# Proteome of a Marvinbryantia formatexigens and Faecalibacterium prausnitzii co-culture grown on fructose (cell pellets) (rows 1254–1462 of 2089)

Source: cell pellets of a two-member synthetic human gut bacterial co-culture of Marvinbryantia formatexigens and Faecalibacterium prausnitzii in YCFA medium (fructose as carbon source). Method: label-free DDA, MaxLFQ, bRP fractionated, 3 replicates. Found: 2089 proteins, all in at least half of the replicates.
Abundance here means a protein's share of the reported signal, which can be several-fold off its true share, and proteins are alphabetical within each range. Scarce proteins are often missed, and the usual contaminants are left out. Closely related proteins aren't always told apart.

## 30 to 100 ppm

| gene or accession | protein | matched species |
| --- | --- | --- |
| CS2A02G344600.1 |  |  |
| CS2B02G279600.1 |  |  |
| CS2D02G573000.1 |  |  |
| CS4B02G328000.1.cds1 |  |  |
| CS4D02G206100.1 |  |  |
| CS5B02G496000.1 |  |  |
| CS5D02G492400.1 |  |  |
| CS6A02G076000.1.cds1 |  |  |
| CS7D02G031700.1.cds1 |  |  |
| EET58220.1 | ribosomal protein S21 | Marvinbryantia formatexigens |
| EET58228.1 | ABC transporter, ATP-binding protein | Marvinbryantia formatexigens |
| EET58255.1 | histidine triad domain protein | Marvinbryantia formatexigens |
| EET58260.1 | EDD domain protein, DegV family | Marvinbryantia formatexigens |
| EET58507.1 | arginine repressor | Marvinbryantia formatexigens |
| EET58508.1 | DNA repair protein RecN | Marvinbryantia formatexigens |
| EET58549.1 | aspartate carbamoyltransferase, regulatory subunit | Marvinbryantia formatexigens |
| EET58558.1 | prephenate dehydratase | Marvinbryantia formatexigens |
| EET58559.1 | hypothetical protein BRYFOR_09483 | Marvinbryantia formatexigens |
| EET58569.1 | ABC transporter, substrate-binding protein, family 3 | Marvinbryantia formatexigens |
| EET58658.1 | ABC transporter, ATP-binding protein | Marvinbryantia formatexigens |
| EET58660.1 | 4-alpha-glucanotransferase | Marvinbryantia formatexigens |
| EET58681.1 | endopeptidase La | Marvinbryantia formatexigens |
| EET58804.1 | di-trans,poly-cis-decaprenylcistransferase | Marvinbryantia formatexigens |
| EET58806.1 | 1-deoxy-D-xylulose 5-phosphate reductoisomerase | Marvinbryantia formatexigens |
| EET58822.1 | capsular exopolysaccharide family | Marvinbryantia formatexigens |
| EET58889.1 | ParB-like protein | Marvinbryantia formatexigens |
| EET58906.1 | DNA gyrase, B subunit | Marvinbryantia formatexigens |
| EET58907.1 | DNA gyrase, A subunit | Marvinbryantia formatexigens |
| EET59180.1 | aminopeptidase I zinc metalloprotease (M18) | Marvinbryantia formatexigens |
| EET59199.1 | pyridine nucleotide-disulfide oxidoreductase | Marvinbryantia formatexigens |
| EET59390.1 | 2-isopropylmalate synthase | Marvinbryantia formatexigens |
| EET59400.1 | CBS domain protein | Marvinbryantia formatexigens |
| EET59494.1 | putative glycoprotease GCP | Marvinbryantia formatexigens |
| EET59506.1 | Tex-like protein N-terminal domain protein | Marvinbryantia formatexigens |
| EET59583.1 | glycosyl hydrolase, family 18 | Marvinbryantia formatexigens |
| EET59592.1 | hypothetical protein BRYFOR_08450 | Marvinbryantia formatexigens |
| EET59610.1 | ABC transporter, ATP-binding protein | Marvinbryantia formatexigens |
| EET59714.1 | YbaK/EbsC protein | Marvinbryantia formatexigens |
| EET59725.1 | phosphonate ABC transporter, ATP-binding protein | Marvinbryantia formatexigens |
| EET59730.1 | YbaK/proline--tRNA ligase associated domain protein | Marvinbryantia formatexigens |
| EET59759.1 | hypothetical protein BRYFOR_08375 | Marvinbryantia formatexigens |
| EET59772.1 | RNA methyltransferase, TrmH family, group 3 | Marvinbryantia formatexigens |
| EET59887.1 | orotate phosphoribosyltransferase | Marvinbryantia formatexigens |
| EET59891.1 | hypothetical protein BRYFOR_08014 | Marvinbryantia formatexigens |
| EET59894.1 | phosphoribosylglycinamide formyltransferase | Marvinbryantia formatexigens |
| EET59992.1 | AMP-binding enzyme | Marvinbryantia formatexigens |
| EET60055.1 | GTP-binding protein YchF | Marvinbryantia formatexigens |
| EET60133.1 | valine--tRNA ligase | Marvinbryantia formatexigens |
| EET60181.1 | hypothetical protein BRYFOR_07741 | Marvinbryantia formatexigens |
| EET60183.1 | hypothetical protein BRYFOR_07743 | Marvinbryantia formatexigens |
| EET60188.1 | CHAP domain protein | Marvinbryantia formatexigens |
| EET60194.1 | ribosomal protein L11 methyltransferase | Marvinbryantia formatexigens |
| EET60213.1 | acetyltransferase, GNAT family | Marvinbryantia formatexigens |
| EET60215.1 | acetylglutamate kinase | Marvinbryantia formatexigens |
| EET60535.1 | hypothetical protein BRYFOR_07352 | Marvinbryantia formatexigens |
| EET60546.1 | neopullulanase 1 | Marvinbryantia formatexigens |
| EET60600.1 | putative excinuclease ABC, A subunit | Marvinbryantia formatexigens |
| EET60613.1 | ribonucleoside-diphosphate reductase, adenosylcobalamin-dependent | Marvinbryantia formatexigens |
| EET60630.1 | phosphodiesterase family protein | Marvinbryantia formatexigens |
| EET60650.1 | dTDP-4-amino-4,6-dideoxy-D-glucose transaminase | Marvinbryantia formatexigens |
| EET60659.1 | glucose-1-phosphate thymidylyltransferase | Marvinbryantia formatexigens |
| EET60665.1 | hypothetical protein BRYFOR_07490 | Marvinbryantia formatexigens |
| EET60716.1 | ethanolamine utilization protein EutA | Marvinbryantia formatexigens |
| EET60747.1 | putative RepA leader peptide Tap | Marvinbryantia formatexigens |
| EET60790.1 | ABC transporter, ATP-binding protein | Marvinbryantia formatexigens |
| EET60829.1 | periplasmic binding protein | Marvinbryantia formatexigens |
| EET60932.1 | argininosuccinate lyase | Marvinbryantia formatexigens |
| EET60967.1 | iron-only hydrogenase maturation rSAM protein HydG | Marvinbryantia formatexigens |
| EET60969.1 | hypothetical protein BRYFOR_07036 | Marvinbryantia formatexigens |
| EET60974.1 | dihydrofolate reductase | Marvinbryantia formatexigens |
| EET60975.1 | asparagine synthase (glutamine-hydrolyzing) | Marvinbryantia formatexigens |
| EET60980.1 | conserved hypothetical protein TIGR03982 | Marvinbryantia formatexigens |
| EET61008.1 | tRNA-guanine transglycosylase | Marvinbryantia formatexigens |
| EET61098.1 | hypothetical protein BRYFOR_06742 | Marvinbryantia formatexigens |
| EET61285.1 | peptidase M16 inactive domain protein, partial | Marvinbryantia formatexigens |
| EET61515.1 | Hsp20/alpha crystallin family protein | Marvinbryantia formatexigens |
| EET61517.1 | N-acylglucosamine 2-epimerase | Marvinbryantia formatexigens |
| EET61530.1 | MutS2 family protein | Marvinbryantia formatexigens |
| EET61566.1 | 3-dehydroquinate synthase | Marvinbryantia formatexigens |
| EET61624.1 | hydrogenase, Fe-only | Marvinbryantia formatexigens |
| EET61626.1 | Respiratory-chain NADH dehydrogenase 24 Kd subunit | Marvinbryantia formatexigens |
| EET61669.1 | hypothetical protein BRYFOR_06352 | Marvinbryantia formatexigens |
| EET61686.1 | ribosome biogenesis GTPase Der | Marvinbryantia formatexigens |
| EET61749.1 | DNA-directed DNA polymerase | Marvinbryantia formatexigens |
| EET61881.1 | TrkA N-terminal domain protein | Marvinbryantia formatexigens |
| EET61930.1 | Beta galactosidase small chain | Marvinbryantia formatexigens |
| EET62095.1 | oligoendopeptidase, M3 family | Marvinbryantia formatexigens |
| EET62115.1 | exodeoxyribonuclease III | Marvinbryantia formatexigens |
| EET62167.1 | response regulator receiver domain protein | Marvinbryantia formatexigens |
| EET62254.1 | glutamate--ammonia ligase, catalytic domain protein | Marvinbryantia formatexigens |
| EET62312.1 | ferredoxin | Marvinbryantia formatexigens |
| EET62318.1 | transcription termination factor Rho | Marvinbryantia formatexigens |
| EET62333.1 | precorrin-4 C(11)-methyltransferase | Marvinbryantia formatexigens |
| EET62349.1 | porphyrin biosynthesis protein HemD | Marvinbryantia formatexigens |
| EET62525.1 | pectinesterase inhibitor domain protein | Marvinbryantia formatexigens |
| EET62530.1 | aldose 1-epimerase | Marvinbryantia formatexigens |
| EET62781.1 | glycosyl hydrolase, family 31 | Marvinbryantia formatexigens |
| EET62786.1 | hydrolase, alpha/beta domain protein | Marvinbryantia formatexigens |
| EET62804.1 | 4Fe-4S binding domain protein | Marvinbryantia formatexigens |
| EET62836.1 | phosphotransferase enzyme family | Marvinbryantia formatexigens |
| EET62844.1 | putative N-acetylmannosamine-6-phosphate epimerase | Marvinbryantia formatexigens |
| EET62907.1 | ABC transporter, ATP-binding protein | Marvinbryantia formatexigens |
| EET62956.1 | amidohydrolase family protein | Marvinbryantia formatexigens |
| EET62960.1 | hypothetical protein BRYFOR_05311 | Marvinbryantia formatexigens |
| WP_005928716.1 | HAD family phosphatase | Faecalibacterium prausnitzii |
| WP_005928761.1 | hypothetical protein | Faecalibacterium prausnitzii |
| WP_005928869.1 | N-acetyl-gamma-glutamyl-phosphate reductase | Faecalibacterium prausnitzii |
| WP_005928914.1 | branched-chain amino acid aminotransferase | Faecalibacterium prausnitzii |
| WP_005929026.1 | efflux RND transporter permease subunit | Faecalibacterium prausnitzii |
| WP_005929049.1 | 16S rRNA (cytidine(1402)-2'-O)-methyltransferase | Faecalibacterium prausnitzii |
| WP_005929060.1 | gamma carbonic anhydrase family protein | Faecalibacterium prausnitzii |
| WP_005929178.1 | ParA family protein | Faecalibacterium prausnitzii |
| WP_005929247.1 | type III pantothenate kinase | Faecalibacterium prausnitzii |
| WP_005929259.1 | heavy metal-binding domain-containing protein | Faecalibacterium prausnitzii |
| WP_005929310.1 | NAD(P)/FAD-dependent oxidoreductase | Faecalibacterium prausnitzii |
| WP_005929339.1 | ornithine carbamoyltransferase | Faecalibacterium prausnitzii |
| WP_005929346.1 | dihydroxy-acid dehydratase | Faecalibacterium prausnitzii |
| WP_005929453.1 | ABC transporter ATP-binding protein | Faecalibacterium prausnitzii |
| WP_005929984.1 | hypothetical protein | Faecalibacterium prausnitzii |
| WP_005930152.1 | aminotransferase class V-fold PLP-dependent enzyme | Faecalibacterium prausnitzii |
| WP_005930182.1 | NADP-dependent isocitrate dehydrogenase | Faecalibacterium prausnitzii |
| WP_005930465.1 | 2-hydroxyglutaryl-CoA dehydratase | Faecalibacterium prausnitzii |
| WP_005930594.1 | DUF4981 domain-containing protein | Faecalibacterium prausnitzii |
| WP_005931030.1 | NAD(+) synthase | Faecalibacterium prausnitzii |
| WP_005931105.1 | glycosyl transferase | Faecalibacterium prausnitzii |
| WP_005931366.1 | ABC transporter substrate-binding protein | Faecalibacterium prausnitzii |
| WP_005931509.1 | tRNA (adenosine(37)-N6)-threonylcarbamoyltransferase complex dimerization subunit type 1 TsaB | Faecalibacterium prausnitzii |
| WP_005931522.1 | hypothetical protein | Faecalibacterium prausnitzii |
| WP_005931664.1 | ABC transporter substrate-binding protein | Faecalibacterium prausnitzii |
| WP_005931769.1 | ABC transporter permease | Faecalibacterium prausnitzii |
| WP_005931794.1 | transporter substrate-binding domain-containing protein | Faecalibacterium prausnitzii |
| WP_005931833.1 | Cof-type HAD-IIB family hydrolase | Faecalibacterium prausnitzii |
| WP_005931873.1 | hypothetical protein | Faecalibacterium prausnitzii |
| WP_005931901.1 | cyclic pyranopterin monophosphate synthase MoaC | Faecalibacterium prausnitzii |
| WP_005932044.1 | nucleoid-associated protein | Faecalibacterium prausnitzii |
| WP_005932176.1 | DUF3783 domain-containing protein | Faecalibacterium prausnitzii |
| WP_005932296.1 | acyl carrier protein | Faecalibacterium prausnitzii |
| WP_005932315.1 | magnesium transporter | Faecalibacterium prausnitzii |
| WP_005932585.1 | AAA family ATPase | Faecalibacterium prausnitzii |
| WP_005932634.1 | heavy metal translocating P-type ATPase | Faecalibacterium prausnitzii |
| WP_005932700.1 | 23S rRNA (adenine(2503)-C(2))-methyltransferase RlmN | Faecalibacterium prausnitzii |
| WP_005932854.1 | GNAT family N-acetyltransferase | Faecalibacterium prausnitzii |
| WP_005932875.1 | class I SAM-dependent methyltransferase | Faecalibacterium prausnitzii |
| WP_005932946.1 | hypothetical protein | Faecalibacterium prausnitzii |
| WP_005932972.1 | aminotransferase class I/II-fold pyridoxal phosphate-dependent enzyme | Faecalibacterium prausnitzii |
| WP_005933011.1 | Rpn family recombination-promoting nuclease/putative transposase | Faecalibacterium prausnitzii |
| WP_005933113.1 | topoisomerase IV | Faecalibacterium prausnitzii |
| WP_005933128.1 | YlxR family protein | Faecalibacterium prausnitzii |
| WP_005933129.1 | hypothetical protein | Faecalibacterium prausnitzii |
| WP_005933147.1 | asparagine synthase B | Faecalibacterium prausnitzii |
| WP_005933420.1 | hypothetical protein | Faecalibacterium prausnitzii |
| WP_005933447.1 | nucleoside kinase | Faecalibacterium prausnitzii |
| WP_005933523.1 | sugar ABC transporter permease | Faecalibacterium prausnitzii |
| WP_005933862.1 | Na/Pi cotransporter family protein | Faecalibacterium prausnitzii |
| WP_005933909.1 | glutamate synthase subunit beta | Faecalibacterium prausnitzii |
| WP_005933951.1 | prolipoprotein diacylglyceryl transferase | Faecalibacterium prausnitzii |
| WP_005934201.1 | DNA repair protein RecN | Faecalibacterium prausnitzii |
| WP_005934261.1 | endonuclease MutS2 | Faecalibacterium prausnitzii |
| WP_005934433.1 | lipolytic enzyme, G-D-S-L | Faecalibacterium prausnitzii |
| WP_005934485.1 | CYTH domain-containing protein | Faecalibacterium prausnitzii |
| WP_005934648.1 | fumarylacetoacetate hydrolase family protein | Faecalibacterium prausnitzii |
| WP_005934838.1 | LacI family transcriptional regulator | Faecalibacterium prausnitzii |
| WP_005934848.1 | anaerobic ribonucleoside-triphosphate reductase | Faecalibacterium prausnitzii |
| WP_005934889.1 | response regulator transcription factor | Faecalibacterium prausnitzii |
| WP_005934960.1 | hypothetical protein | Faecalibacterium prausnitzii |
| WP_005935040.1 | carboxypeptidase M32 | Faecalibacterium prausnitzii |
| WP_005935229.1 | hypothetical protein | Faecalibacterium prausnitzii |
| WP_005935290.1 | large conductance mechanosensitive channel protein MscL | Faecalibacterium prausnitzii |
| WP_005935323.1 | hypothetical protein | Faecalibacterium prausnitzii |
| WP_005935539.1 | methylenetetrahydrofolate--tRNA-(uracil(54)-C(5))-methyltransferase (FADH(2)-oxidizing) TrmFO | Faecalibacterium prausnitzii |
| WP_005935909.1 | hypothetical protein | Faecalibacterium prausnitzii |
| WP_005936151.1 | deoxynucleoside kinase | Faecalibacterium prausnitzii |
| WP_005936432.1 | AAA family ATPase | Faecalibacterium prausnitzii |
| WP_005936512.1 | CPBP family intramembrane metalloprotease | Faecalibacterium prausnitzii |
| WP_005936523.1 | Lrp/AsnC family transcriptional regulator | Faecalibacterium prausnitzii |
| WP_005936540.1 | bifunctional homocysteine S-methyltransferase/methylenetetrahydrofolate reductase | Faecalibacterium prausnitzii |
| WP_005936598.1 | AAA family ATPase | Faecalibacterium prausnitzii |
| WP_035393196.1 | 16S rRNA (uracil(1498)-N(3))-methyltransferase | Faecalibacterium prausnitzii |
| WP_035393312.1 | tRNA 2-thiouridine(34) synthase MnmA | Faecalibacterium prausnitzii |
| WP_035393378.1 | response regulator transcription factor | Faecalibacterium prausnitzii |
| WP_035393427.1 | acetyltransferase | Faecalibacterium prausnitzii |
| WP_035393471.1 | histidine phosphatase family protein | Faecalibacterium prausnitzii |
| WP_035393680.1 | DNA polymerase I | Faecalibacterium prausnitzii |
| WP_035393719.1 | DNA polymerase III subunit gamma/tau | Faecalibacterium prausnitzii |
| WP_035393742.1 | Gfo/Idh/MocA family oxidoreductase | Faecalibacterium prausnitzii |
| WP_035393775.1 | histidine phosphatase family protein | Faecalibacterium prausnitzii |
| WP_035393866.1 | ABC transporter ATP-binding protein | Faecalibacterium prausnitzii |
| WP_035394006.1 | Zn-dependent alcohol dehydrogenase | Faecalibacterium prausnitzii |
| WP_035394041.1 | ribosome small subunit-dependent GTPase A | Faecalibacterium prausnitzii |
| WP_035394063.1 | peptide chain release factor 1 | Faecalibacterium prausnitzii |
| WP_035394152.1 | Dabb family protein | Faecalibacterium prausnitzii |
| WP_035394248.1 | LCP family protein | Faecalibacterium prausnitzii |
| WP_035394341.1 | AraC family transcriptional regulator | Faecalibacterium prausnitzii |
| WP_035394619.1 | lysozyme M1 (1,4-beta-N-acetylmuramidase) | Faecalibacterium prausnitzii |
| WP_035394849.1 | glycosyl transferase | Faecalibacterium prausnitzii |
| WP_050762765.1 | helix-turn-helix transcriptional regulator | Faecalibacterium prausnitzii |
| WP_097770577.1 | cyclodeaminase/cyclohydrolase family protein | Faecalibacterium prausnitzii |
| WP_097771956.1 | NAD-dependent DNA ligase LigA | Faecalibacterium prausnitzii |
| WP_099357178.1 | ABC transporter ATP-binding protein | Faecalibacterium prausnitzii |
| WP_099357214.1 | glycoside hydrolase family 13 protein | Faecalibacterium prausnitzii |
| WP_099357220.1 | S1 RNA-binding domain-containing protein | Faecalibacterium prausnitzii |
| WP_099357233.1 | aldo/keto reductase | Faecalibacterium prausnitzii |
| WP_099357290.1 | YgiQ family radical SAM protein | Faecalibacterium prausnitzii |
| WP_099357309.1 | ABC transporter ATP-binding protein | Faecalibacterium prausnitzii |
| WP_099357325.1 | sodium ion-translocating decarboxylase subunit beta | Faecalibacterium prausnitzii |
| WP_099357336.1 | insulinase family protein | Faecalibacterium prausnitzii |
| WP_099357354.1 | DNA-binding protein | Faecalibacterium prausnitzii |
| WP_099357356.1 | hypothetical protein | Faecalibacterium prausnitzii |
| WP_157747387.1 | extracellular solute-binding protein | Faecalibacterium prausnitzii |